**Nicalin (B2RA56), Homo sapiens**

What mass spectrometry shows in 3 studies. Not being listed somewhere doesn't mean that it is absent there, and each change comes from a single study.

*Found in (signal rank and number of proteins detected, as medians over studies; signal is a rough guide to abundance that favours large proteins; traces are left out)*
T24 cells	no. 1300 of 5700 (1 study)
gingival fibroblasts (Homo sapiens with Human alphaherpesvirus 1)	no. 1300 of 5200 (1 study)
blood platelets	no. 2500 of 4100 (1 study)